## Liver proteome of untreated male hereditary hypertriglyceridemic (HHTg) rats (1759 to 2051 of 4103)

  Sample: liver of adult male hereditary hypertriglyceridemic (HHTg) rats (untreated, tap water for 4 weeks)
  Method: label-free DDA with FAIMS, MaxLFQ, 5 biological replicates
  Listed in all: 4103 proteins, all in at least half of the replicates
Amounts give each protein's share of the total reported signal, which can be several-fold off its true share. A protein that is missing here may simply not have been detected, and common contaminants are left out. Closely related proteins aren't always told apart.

Rank	Gene	Protein	Share (ppm)
1759	Tpd52l2	Tumor protein D54	41
1760	Qng1	Queuosine 5'-phosphate N-glycosylase/hydrolase	41
1761	A0A0G2K6N8		41
1762	Pdxdc1	Pyridoxal-dependent decarboxylase domain-containing protein 1	41
1763	Bag6	Large proline-rich protein BAG6	41
1764	Osbp	Oxysterol-binding protein	41
1765	Ttc38	Tetratricopeptide repeat protein 38	41
1766	Acin1	Apoptotic chromatin condensation inducer in the nucleus	41
1767	Gas2	Growth arrest-specific protein 2	41
1768	Slc4a4	Electrogenic sodium bicarbonate cotransporter 1	41
1769	Rcc1	Regulator of chromosome condensation 1	41
1770	Timm9	Mitochondrial import inner membrane translocase subunit Tim9	41
1771	Cd81	CD81 antigen	41
1772	Khdrbs1	KH domain-containing, RNA-binding, signal transduction-associated protein 1	41
1773	Capns1	Calpain small subunit 1	41
1774	Akr1b7	Aldo-keto reductase family 1 member B7	40
1775	Apool	MICOS complex subunit	40
1776	Bid	BH3-interacting domain death agonist	40
1777	Keg1	Glycine N-acyltransferase-like protein Keg1	40
1778	Glod4	Glyoxalase domain-containing protein 4	40
1779	Pdk1	[Pyruvate dehydrogenase (acetyl-transferring)] kinase isozyme 1, mitochondrial	40
1780	Tnpo3	Transportin 3	40
1781	Fam162a	Protein FAM162A	40
1782	Ptma	Prothymosin alpha	40
1783	Golgb1	Golgin B1	40
1784	Naa15	N(alpha)-acetyltransferase 15, NatA auxiliary subunit	40
1785	Prkar1a	cAMP-dependent protein kinase type I-alpha regulatory subunit	40
1786	Emc3	ER membrane protein complex subunit 3	40
1787	Srp68	Signal recognition particle subunit SRP68	40
1788	Ighm	Immunoglobulin heavy constant epsilon	39
1789	Hexa	Beta-hexosaminidase subunit alpha	39
1790	Ptpn11	Tyrosine-protein phosphatase non-receptor type 11	39
1791	Cyp2b2	Cytochrome P450 2B2	39
1792	Metap1	Methionine aminopeptidase 1	39
1793	Srpra	Signal recognition particle receptor subunit alpha	39
1794	Pcyox1	Prenylcysteine oxidase 1	39
1795	Tmem109	Voltage-gated monoatomic cation channel TMEM109	39
1796	Ptrh2		39
1797	Steap3	Metalloreductase STEAP3	39
1798	Cdk18/Cdk17	Cyclin-dependent kinase 18	39
1799	Clpx	ATP-dependent clpX-like chaperone, mitochondrial	39
1800	Tollip	Toll-interacting protein	39
1801	Cul4a	Cullin-4A	39
1802	Srp14	Signal recognition particle 14 kDa protein	39
1803	Tm9sf2	Transmembrane 9 superfamily member 2	39
1804	Man2c1	Alpha-mannosidase 2C1	39
1805	Eif4a3	Eukaryotic initiation factor 4A-III	39
1806	Map4	Microtubule-associated protein 4	39
1807	Ubap2l		39
1808	Ciapin1	Anamorsin	39
1809	Gfer	FAD-linked sulfhydryl oxidase ALR	39
1810	Stat2	Signal transducer and activator of transcription	39
1811	Csnk2a2	Casein kinase II subunit alpha	38
1812	Cnn3	Calponin-3	38
1813	Smu1	WD40 repeat-containing protein SMU1	38
1814	Dpep1	Dipeptidase 1	38
1815	Sgpl1	Sphingosine-1-phosphate lyase 1	38
1816	Frrs1	Ferric-chelate reductase 1	38
1817	Psmd9	26S proteasome non-ATPase regulatory subunit 9	38
1818	Ranbp1	RAN binding protein 1	38
1819	Wdr26	WD repeat-containing protein 26	38
1820	Rbm8a	RNA-binding protein 8A	38
1821	St6gal1	Beta-galactoside alpha-2,6-sialyltransferase 1	38
1822	Gng5	Guanine nucleotide-binding protein G(I)/G(S)/G(O) subunit gamma-5	38
1823	Aspscr1	ASPSCR1 tether for SLC2A4, UBX domain containing	38
1824	Atp1b3	Sodium/potassium-transporting ATPase subunit beta-3	38
1825	Plxnb2	Plexin B2	38
1826	Lyn	Tyrosine-protein kinase Lyn	38
1827	Lamtor3	Ragulator complex protein LAMTOR3	38
1828	Casp6	Caspase-6	38
1829	Cltb	Clathrin light chain B	38
1830	Sec16b	Protein transport protein Sec16B	38
1831	Letmd1	LETM1 domain containing 1	38
1832	Gart	Trifunctional purine biosynthetic protein adenosine-3	37
1833	Uchl3	Ubiquitin carboxyl-terminal hydrolase isozyme L3	37
1834	Sptbn2	Spectrin beta chain, non-erythrocytic 2	37
1835	Nubp2	Cytosolic Fe-S cluster assembly factor NUBP2	37
1836	Ndufc2	NADH dehydrogenase [ubiquinone] 1 subunit C2	37
1837	Pafah1b1	Platelet-activating factor acetylhydrolase IB subunit alpha	37
1838	Clint1	Clathrin interactor 1	37
1839	Gfm1	Elongation factor G, mitochondrial	37
1840	Dglucy	D-glutamate cyclase, mitochondrial	37
1841	Vps45	Vacuolar protein sorting-associated protein 45	37
1842	Sts	Steryl-sulfatase	37
1843	Esyt1	Extended synaptotagmin-1	37
1844	Enpep	Glutamyl aminopeptidase	37
1845	Ppm1f	Protein phosphatase 1F	37
1846	Cdk5rap3	CDK5 regulatory subunit-associated protein 3	37
1847	Smc1a	Structural maintenance of chromosomes protein 1A	37
1848	Q642A4	UPF0598 protein C8orf82 homolog	37
1849	Commd3	COMM domain-containing protein 3	37
1850	Ampd2	AMP deaminase 2	37
1851	Acmsd	2-amino-3-carboxymuconate-6-semialdehyde decarboxylase	37
1852	Enpp3	Ectonucleotide pyrophosphatase/phosphodiesterase family member 3	37
1853	Lipc	Hepatic triacylglycerol lipase	37
1854	Pgm3		37
1855	Fcgrt	IgG receptor FcRn large subunit p51	37
1856	Ido2	Indoleamine 2,3-dioxygenase 2	36
1857	Clu	Clusterin	36
1858	Akr1c3l1	Aldo-keto reductase family 1 member C3-like 1	36
1859	Fn3krp	protein-ribulosamine 3-kinase	36
1860	Gsn	Gelsolin	36
1861	Ap1s1		36
1862	Snf8	Vacuolar-sorting protein SNF8	36
1863	Serpinb6		36
1864	Akr1c13	Aldo-keto reductase family 1, member C13	36
1865	Atp13a1	Endoplasmic reticulum transmembrane helix translocase	36
1866	Casp7		36
1867	Man2b1	Alpha-mannosidase	36
1868	Snu13	NHP2-like protein 1	36
1869	Elovl5	Very long chain fatty acid elongase 5	36
1870	Nsf	Vesicle-fusing ATPase	36
1871	Tsfm	Elongation factor Ts, mitochondrial	36
1872	Vcpip1	Deubiquitinating protein VCPIP1	36
1873	Pabpc4	Polyadenylate-binding protein	36
1874	Lancl2	LanC-like protein 2	36
1875	Csde1	Cold shock domain-containing protein E1	36
1876	Hp1bp3	Heterochromatin protein 1-binding protein 3	36
1877	Lgals3	Galectin-3	36
1878	Kif13b	Kinesin family member 13B	36
1879	Ccdc90b	Coiled-coil domain-containing protein 90B, mitochondrial	36
1880	Sirt2	NAD-dependent protein deacetylase sirtuin-2	36
1881	Cad	Multifunctional protein CAD	35
1882	Mybbp1a	Myb-binding protein 1A	35
1883	A0A0G2K1Z9		35
1884	Ctsz	Cathepsin Z	35
1885	Nop16	Nucleolar protein 16	35
1886	Ei24	Etoposide-induced protein 2.4 homolog	35
1887	Lmf2	Lipase maturation factor 2	35
1888	Parp9	Parp9 protein	35
1889	Xpo7	Exportin 7	35
1890	Gcc2	GRIP and coiled-coil domain-containing protein 2	35
1891	Ubxn1	UBX domain-containing protein 1	35
1892	Serpinh1	Serpin H1	35
1893	Adrm1	Proteasomal ubiquitin receptor ADRM1	35
1894	Ust5r		35
1895	Ahcyl2	Adenosylhomocysteinase	35
1896	Rras	Ras-related protein R-Ras	35
1897	Itsn1	Intersectin-1	35
1898	Fxn	Frataxin, mitochondrial	35
1899	Zc3h6	Zinc finger CCCH type containing 6	35
1900	Ccs	Copper chaperone for superoxide dismutase	35
1901	Trip11	Thyroid hormone receptor interactor 11	35
1902	Emc2	ER membrane protein complex subunit 2	35
1903	Bag3		35
1904	Tbcb	Tubulin-folding cofactor B	35
1905	Ube2m		35
1906	Arl1	ADP-ribosylation factor-like protein 1	35
1907	Rala	Ras-related protein Ral-A	35
1908	Nploc4	Nuclear protein localization protein 4 homolog	35
1909	Pex3	Peroxisomal biogenesis factor 3	35
1910	Dek	Protein DEK	35
1911	Urod	Uroporphyrinogen decarboxylase	35
1912	U2af2	Splicing factor U2AF subunit	35
1913	Tars2	Threonine--tRNA ligase, mitochondrial	35
1914	Tpr	Nucleoprotein TPR	35
1915	Uba3	NEDD8-activating enzyme E1 catalytic subunit	35
1916	Eif4b	Eukaryotic translation initiation factor 4B	34
1917	Pnpla8	Calcium-independent phospholipase A2-gamma	34
1918	Cbr1	Carbonyl reductase [NADPH] 1	34
1919	Herc4	Probable E3 ubiquitin-protein ligase HERC4	34
1920	P20767	Ig lambda-2 chain C region	34
1921	Numa1	Nuclear mitotic apparatus protein 1	34
1922	Ubr4	E3 ubiquitin-protein ligase UBR4	34
1923	Afm	Afamin	34
1924	Ube2i	SUMO-conjugating enzyme UBC9	34
1925	Glb1	Beta-galactosidase	34
1926	Hook3		34
1927	Trim25	E3 ubiquitin/ISG15 ligase TRIM25	34
1928	Creld2	Protein disulfide isomerase Creld2	34
1929	Phkg2	Phosphorylase b kinase gamma catalytic chain, liver/testis isoform	34
1930	Map1lc3b/Map1lc3a	Microtubule-associated protein 1 light chain 3 beta	34
1931	Chordc1	Cysteine and histidine-rich domain-containing protein 1	34
1932	Iscu	Iron-sulfur cluster assembly enzyme ISCU	34
1933	Nudt5	ADP-sugar pyrophosphatase	34
1934	Pls1	Plastin 1	34
1935	Yes1	Tyrosine-protein kinase Yes	34
1936	Eef1e1		34
1937	Armc1	Armadillo repeat-containing protein 1	34
1938	G6pc		34
1939	Chmp5	Charged multivesicular body protein 5	34
1940	Snrpa	U1 small nuclear ribonucleoprotein A	34
1941	Fam98a	Protein FAM98A	34
1942	Rpe	Ribulose-phosphate 3-epimerase	34
1943	Ociad1	OCIA domain-containing protein 1	34
1944	Capn1	Calpain-1 catalytic subunit	34
1945	Abcf1	ATP-binding cassette sub-family F member 1	34
1946	Engase	mannosyl-glycoprotein endo-beta-N-acetylglucosaminidase	34
1947	Slc35a3	UDP-N-acetylglucosamine transporter	34
1948	Ruvbl1	RuvB-like 1	34
1949	Ufsp2	Ufm1-specific protease 2	33
1950	Lyve1		33
1951	H1-5	Histone H1.5	33
1952	Eif2a	Eukaryotic translation initiation factor 2A	33
1953	Galk2	N-acetylgalactosamine kinase	33
1954	Ebp	3-beta-hydroxysteroid-Delta(8),Delta(7)-isomerase	33
1955	Samhd1	Deoxynucleoside triphosphate triphosphohydrolase SAMHD1	33
1956	Ptgs1	Prostaglandin G/H synthase 1	33
1957	Araf	Serine/threonine-protein kinase A-Raf	33
1958	Mylk	Myosin light chain kinase, smooth muscle	33
1959	Lsm2		33
1960	Mettl26	Methyltransferase-like 26	33
1961	Pcmt1	Protein-L-isoaspartate(D-aspartate) O-methyltransferase	33
1962	Cyp2c12	Cytochrome P450 2C12, female-specific	33
1963	Raph1	Ras association (RalGDS/AF-6) and pleckstrin homology domains 1	33
1964	Kpna1	Importin subunit alpha-5	33
1965	Cars2	Probable cysteine--tRNA ligase, mitochondrial	33
1966	Cops8	COP9 signalosome complex subunit 8	33
1967	Npc2	NPC intracellular cholesterol transporter 2	33
1968	Birc6	Dual E2 ubiquitin-conjugating enzyme/E3 ubiquitin-protein ligase BIRC6	33
1969	Ndufb1	NADH dehydrogenase [ubiquinone] 1 beta subcomplex subunit 1	33
1970	Mrpl43	Large ribosomal subunit protein mL43	33
1971	Plin3	Perilipin	33
1972	Mboat7	Leukocyte receptor cluster member 4	33
1973	Mapre1	Microtubule-associated protein RP/EB family member 1	33
1974	Fis1	Mitochondrial fission 1 protein	33
1975	Tor1aip2	Torsin-1A-interacting protein 2	33
1976	Tmem33	Transmembrane protein 33	33
1977	Atg3	Ubiquitin-like-conjugating enzyme ATG3	33
1978	Ap3m1	AP-3 complex subunit mu-1	33
1979	Sh3bgrl2	SH3 domain-binding glutamic acid-rich-like protein	33
1980	Nap1l4	Nucleosome assembly protein 1-like 4	33
1981	Klc1	Kinesin light chain 1	32
1982	Slc67a1	Solute carrier family 22 member 18	32
1983	Impa1	Inositol monophosphatase 1	32
1984	Rmnd1	Required for meiotic nuclear division 1 homolog	32
1985	Dync1li1	Cytoplasmic dynein 1 light intermediate chain 1	32
1986	Mon1a	Vacuolar fusion protein MON1 homolog	32
1987	Nucb1	Nucleobindin-1	32
1988	Idnk	Probable gluconokinase	32
1989	Dsg2	Desmoglein 2	32
1990	Oxnad1	Oxidoreductase NAD-binding domain-containing protein 1	32
1991	Cmc1	C-x(9)-C motif containing 1	32
1992	Rpl29	Large ribosomal subunit protein eL29	32
1993	Fam210a	Protein FAM210A	32
1994	Eif2s3y	Eukaryotic translation initiation factor 2 subunit 3, Y-linked	32
1995	Akr1c15	Aldo-keto reductase family 1 member C15	32
1996	Fyco1	FYVE and coiled-coil domain-containing protein 1	32
1997	Tomm40	Mitochondrial import receptor subunit TOM40 homolog	32
1998	Slc38a3	Sodium-coupled neutral amino acid transporter 3	32
1999	Inhca	Inhibitor of carbonic anhydrase	32
2000	Vav2	Vav guanine nucleotide exchange factor 2	32
2001	Sdsl	Serine dehydratase-like	32
2002	Sgta	Small glutamine-rich tetratricopeptide repeat-containing protein alpha	32
2003	Mtfr1l	Mitochondrial fission regulator 1-like	32
2004	Coa3	Cytochrome c oxidase assembly factor 3	32
2005	Cops7a		32
2006	Itgb6	Integrin beta-6	32
2007	Rmdn1	Regulator of microtubule dynamics protein 1	32
2008	Bdh2	Dehydrogenase/reductase SDR family member 6	32
2009	S100a9	Protein S100-A9	32
2010	Cd163	Scavenger receptor cysteine-rich type 1 protein M130	32
2011	Mat2b	Methionine adenosyltransferase 2 subunit beta	32
2012	A0A0G2K1N9		32
2013	Chchd4	Mitochondrial intermembrane space import and assembly protein 40	32
2014	Alg5		32
2015	Aqp1	Aquaporin-1	32
2016	Serpina6	Corticosteroid-binding globulin	32
2017	Coq3	Ubiquinone biosynthesis O-methyltransferase, mitochondrial	32
2018	Ppp2r5a	Serine/threonine-protein phosphatase 2A 56 kDa regulatory subunit	31
2019	Emilin1	Elastin microfibril interfacer 1	31
2020	Atp6v1d	V-type proton ATPase subunit D	31
2021	Cdc42bpb	Serine/threonine-protein kinase MRCK beta	31
2022	Eps15l1	Epidermal growth factor receptor substrate 15-like 1	31
2023	P81828	Urinary protein 2	31
2024	Nrbp1	Nuclear receptor-binding protein	31
2025	Ttll12	Tubulin tyrosine ligase like 12	31
2026	Hsd17b7	3-keto-steroid reductase/17-beta-hydroxysteroid dehydrogenase 7	31
2027	Pdhx	Ac1164	31
2028	Thop1	Thimet oligopeptidase	31
2029	LOC501282		31
2030	Psmf1	Proteasome inhibitor PI31 subunit	31
2031	Gnas	Guanine nucleotide-binding protein G(s) subunit alpha isoforms XLas	31
2032	Tbc1d17		31
2033	Pfdn2	Prefoldin subunit 2	31
2034	Col6a6	Collagen type VI alpha 6 chain	31
2035	Mal2	MAL2A	31
2036	Scpep1	Retinoid-inducible serine carboxypeptidase	31
2037	Abraxas2	Abraxas 2, BRISC complex subunit	31
2038	Ank1	Ankyrin 1	31
2039	Mapre2	Microtubule-associated protein RP/EB family member 2	31
2040	Lsm12	LSM12 homolog	31
2041	Trnt1	CCA tRNA nucleotidyltransferase 1, mitochondrial	31
2042	Idh3g	Isocitrate dehydrogenase [NAD] subunit gamma 1, mitochondrial	31
2043	Nmnat1	Nicotinamide-nucleotide adenylyltransferase	31
2044	A0A0G2K014		31
2045	Me1	NADP-dependent malic enzyme	31
2046	Csk	Tyrosine-protein kinase CSK	31
2047	Col18a1	Collagen type XVIII alpha 1 chain	31
2048	Kng1	Kininogen-1	31
2049	Aqr		31
2050	Pir	Pirin	30
2051	Ankfy1	Rabankyrin-5	30